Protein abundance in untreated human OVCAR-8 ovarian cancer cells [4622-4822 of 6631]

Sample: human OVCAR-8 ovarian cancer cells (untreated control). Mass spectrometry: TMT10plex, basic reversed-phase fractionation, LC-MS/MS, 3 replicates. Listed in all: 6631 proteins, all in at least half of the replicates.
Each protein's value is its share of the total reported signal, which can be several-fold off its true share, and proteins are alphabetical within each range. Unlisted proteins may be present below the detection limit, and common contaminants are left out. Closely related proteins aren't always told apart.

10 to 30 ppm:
ATP-binding cassette sub-family B member 10, mitochondrial (ABCB10); Abl interactor 2 (ABI2); Tyrosine-protein kinase ABL1 (ABL1); BRISC complex subunit Abraxas 2 (ABRAXAS2); Adenylate cyclase type 9 (ADCY9); Actin filament-associated protein 1-like 1 (AFAP1L1); A-kinase anchor protein 10, mitochondrial (AKAP10); Amphiphysin (AMPH/BIN2); Annexin A8-like protein 1 (ANXA8L1); AP-5 complex subunit zeta-1 (AP5Z1); Amyloid-beta A4 precursor protein-binding family A member 1 (APBA1); Adenomatous polyposis coli protein (APC); DCC-interacting protein 13-beta (APPL2); ADP-ribosylation factor-like protein 2 (ARL2); ADP-ribosylation factor-like protein 6-interacting protein 6 (ARL6IP6); Cyclic AMP-dependent transcription factor ATF-2 (ATF2); Autophagy protein 5 (ATG5); ATP synthase mitochondrial F1 complex assembly factor 2 (ATPAF2); Ataxin-7-like protein 3B (ATXN7L3B); B-cell CLL/lymphoma 7 protein family member B (BCL7B); Lys-63-specific deubiquitinase BRCC36 (BRCC3); Uncharacterized bromodomain-containing protein 10 (BRD10); ADP-ribosyl cyclase/cyclic ADP-ribose hydrolase 2 (BST1); Nuclear nucleic acid-binding protein C1D (C1D).
Uncharacterized protein C1orf198 (C1orf198); Complement C1q tumor necrosis factor-related protein 3 (C1QTNF3); Splicing factor Cactin (CACTIN); Caspase-2 (CASP2); Coiled-coil domain-containing protein 134 (CCDC134); Coiled-coil domain-containing protein 85C (CCDC85C); CD151 antigen (CD151); Cell division cycle 7-related protein kinase (CDC7); Cell death-inducing p53-target protein 1 (CDIP1); Craniofacial development protein 1 (CFDP1); MICOS complex subunit MIC25 (CHCHD6); Chromatin accessibility complex protein 1 (CHRAC1); Carbohydrate sulfotransferase 12 (CHST12/CHST11/CHST13); Cyclin-dependent kinase 2-interacting protein (CINP); Clathrin heavy chain 2 (CLTCL1); Cx9C motif-containing protein 4 (CMC4); CCR4-NOT transcription complex subunit 4 (CNOT4); COMM domain-containing protein 4 (COMMD4); Diacylglycerol lipase-beta (DAGLB); Dynactin subunit 5 (DCTN5); Microprocessor complex subunit DGCR8 (DGCR8); Deoxyguanosine kinase, mitochondrial (DGUOK); Dehydrogenase/reductase SDR family member 7B (DHRS7B); ATP synthase subunit s, mitochondrial (DMAC2L).
Putative segment polarity protein dishevelled homolog DVL1P1 (DVL1P1/DVL1); Dual specificity tyrosine-phosphorylation-regulated kinase 1A (DYRK1A/DYRK1B); Transcription factor E2F5 (E2F5/E2F4); Evolutionarily conserved signaling intermediate in Toll pathway, mitochondrial (ECSIT); Probable RNA-binding protein EIF1AD (EIF1AD); Eukaryotic translation initiation factor 5A-2 (EIF5A2); Mammalian ependymin-related protein 1 (EPDR1); Receptor tyrosine-protein kinase erbB-2 (ERBB2); DNA excision repair protein ERCC-1 (ERCC1); Constitutive coactivator of peroxisome proliferator-activated receptor gamma (FAM120B); F-box only protein 9 (FBXO9); Squalene synthase (FDFT1); Frataxin, mitochondrial (FXN); Large ribosomal subunit protein mL64 (GADD45GIP1); N-acetylgalactosamine kinase (GALK2); FAD-linked sulfhydryl oxidase ALR (GFER); Glucose-induced degradation protein 4 homolog (GID4); Glioma pathogenesis-related protein 1 (GLIPR1); Glutaredoxin-related protein 5, mitochondrial (GLRX5); Protein GOLM2 (GOLM2); GrpE protein homolog 2, mitochondrial (GRPEL2); General transcription factor 3C polypeptide 2 (GTF3C2); HAUS augmin-like complex subunit 2 (HAUS2); HAUS augmin-like complex subunit 8 (HAUS8).
HCLS1-associated protein X-1 (HAX1); 3'-5' exoribonuclease HELZ2 (HELZ2); Methyltransferase HEMK2 (HEMK2); Immunoglobulin superfamily member 3 (IGSF3); Integrator complex subunit 14 (INTS14); Iron-sulfur cluster assembly 2 homolog, mitochondrial (ISCA2); Histone acetyltransferase KAT7 (KAT7); Putative monooxygenase p33MONOX (KIAA1191); Uncharacterized protein KIAA1671 (KIAA1671); Kinesin-like protein KIF7 (KIF7); Lysine-rich nucleolar protein 1 (KNOP1); Lysosome-associated membrane glycoprotein 1 (LAMP1); Glutathione S-transferase LANCL1 (LANCL1); La-related protein 1B (LARP1B); Galectin-8 (LGALS8); Lysosomal acid lipase/cholesteryl ester hydrolase (LIPA); Leucine-rich repeat and calponin homology domain-containing protein 4 (LRCH4); Ligand-dependent nuclear receptor-interacting factor 1 (LRIF1); MAD2L1-binding protein (MAD2L1BP); Dolichyl-diphosphooligosaccharide--protein glycosyltransferase subunit MAGT1 (MAGT1); Mannosyl-oligosaccharide 1,2-alpha-mannosidase IB (MAN1A2); Target of rapamycin complex 2 subunit MAPKAP1 (MAPKAP1); Induced myeloid leukemia cell differentiation protein Mcl-1 (MCL1); Mitochondrial calcium uniporter regulator 1 (MCUR1).
Methyltransferase-like 26 (METTL26); Calcium uptake protein 2, mitochondrial (MICU2); Adenylyltransferase and sulfurtransferase MOCS3 (MOCS3); Large ribosomal subunit protein bL17m (MRPL17); Small ribosomal subunit protein uS11m (MRPS11); Small ribosomal subunit protein uS14m (MRPS14); Small ribosomal subunit protein mS26 (MRPS26); Large ribosomal subunit protein mL65 (MRPS30); Mitochondrial amidoxime reducing component 2 (MTARC2); Myc proto-oncogene protein (MYC/MYCN); N-alpha-acetyltransferase 30 (NAA30); Protein NCBP2AS2 (NCBP2AS2); Cytoplasmic protein NCK2 (NCK2); Necdin (NDN); NADH dehydrogenase [ubiquinone] iron-sulfur protein 7, mitochondrial (NDUFS7); Neudesin (NENF); Neurofibromin (NF1); Nuclear factor related to kappa-B-binding protein (NFRKB); Nischarin (NISCH); Nuclear receptor-binding factor 2 (NRBF2); Nuclear exosome regulator NRDE2 (NRDE2); Nuclear receptor-interacting protein 1 (NRIP1); Nucleoporin NUP42 (NUP42); NTF2-related export protein 2 (NXT2/NXT1).
Overexpressed in colon carcinoma 1 protein (OCC1); OTU domain-containing protein 4 (OTUD4); Oxidoreductase NAD-binding domain-containing protein 1 (OXNAD1); Oxytocin receptor (OXTR); Protocadherin alpha-9 (PCDHA9/PCDHA7); Programmed cell death protein 2-like (PDCD2L); Phosducin-like protein (PDCL); Geranylgeranyl transferase type-1 subunit beta (PGGT1B); GDP-fucose protein O-fucosyltransferase 2 (POFUT2); DNA polymerase epsilon subunit 2 (POLE2); DNA-directed RNA polymerase II subunit RPB4 (POLR2D); DNA-directed RNA polymerase III subunit RPC7 (POLR3G); Proteasome subunit beta type-9 (PSMB9); Poliovirus receptor (PVR); Glutaminyl-peptide cyclotransferase-like protein (QPCTL); Rab9 effector protein with kelch motifs (RABEPK); Rab GTPase-activating protein 1-like, isoform 10 (RABGAP1L); RNA binding protein fox-1 homolog 2 (RBFOX2/RBFOX1/RBFOX3); ATP-dependent DNA helicase Q5 (RECQL5); MHC class II regulatory factor RFX1 (RFX1); E3 ubiquitin-protein ligase RNF220 (RNF220); Ribonuclease P protein subunit p25-like protein (RPP25L); Ribonuclease P protein subunit p40 (RPP40); Ras-related GTP-binding protein C (RRAGC).
Ribonucleoside-diphosphate reductase subunit M2 B (RRM2B); Protein transport protein Sec61 subunit beta (SEC61B); Selenocysteine insertion sequence-binding protein 2 (SECISBP2); Semaphorin-3B (SEMA3B); Semaphorin-4C (SEMA4C); Semaphorin-7A (SEMA7A); Plasminogen activator inhibitor 2 (SERPINB2); Small glutamine-rich tetratricopeptide repeat-containing protein beta (SGTB); Apoptosis regulatory protein Siva (SIVA1); Sodium-dependent phosphate transporter 1 (SLC20A1); Solute carrier family 26 member 6 (SLC26A6); CMP-sialic acid transporter (SLC35A1); Solute carrier family 35 member F2 (SLC35F2); Equilibrative nucleobase transporter 1 (SLC43A3); Sodium/hydrogen exchanger 1 (SLC9A1); Small integral membrane protein 12 (SMIM12); Smad nuclear-interacting protein 1 (SNIP1); Small nuclear ribonucleoprotein E (SNRPE); Signal peptidase complex subunit 1 (SPCS1); Signal peptidase complex subunit 3 (SPCS3); Kunitz-type protease inhibitor 2 (SPINT2); Serine/threonine-protein kinase 24 (STK24); Syntaxin-8 (STX8); Surfeit locus protein 4 (SURF4).
Protein TANC1 (TANC1); Transport and Golgi organization protein 6 homolog (TANGO6); Serine/threonine-protein kinase TAO1 (TAOK1); Serine/threonine-protein kinase TAO3 (TAOK3); Mitochondrial import inner membrane translocase subunit Tim21 (TIMM21); Tight junction-associated protein 1 (TJAP1); Transducin-like enhancer protein 2 (TLE2/TLE1); Transmembrane protein 131 (TMEM131); Transmembrane protein 245 (TMEM245); Transmembrane protein 70, mitochondrial (TMEM70); Thioredoxin-related transmembrane protein 4 (TMX4); DNA topoisomerase 3-beta-1 (TOP3B); Tumor protein p63-regulated gene 1-like protein (TPRG1L); TNF receptor-associated factor 6 (TRAF6); Trafficking protein particle complex subunit 6B (TRAPPC6B); Three-prime repair exonuclease 1 (TREX1); Tetratricopeptide repeat protein 17 (TTC17); Tetratricopeptide repeat protein 19, mitochondrial (TTC19); Tubulin beta-4A chain (TUBB4A); Thioredoxin domain-containing protein 15 (TXNDC15); Ubiquitin-conjugating enzyme E2 G2 (UBE2G2); Uridine-cytidine kinase-like 1 (UCKL1); E3 ubiquitin-protein ligase UHRF2 (UHRF2); Ubiquinol-cytochrome c reductase complex assembly factor 1 (UQCC1).
Ubiquitin carboxyl-terminal hydrolase 13 (USP13); Ubiquitin carboxyl-terminal hydrolase 28 (USP28); WAS/WASL-interacting protein family member 2 (WIPF2); Protein YIF1B (YIF1B); Zinc fingers and homeoboxes protein 1 (ZHX1); Zinc finger protein 483 (ZNF483); Zinc finger protein 512B (ZNF512B); Zinc finger protein 644 (ZNF644); Zinc finger protein 668 (ZNF668).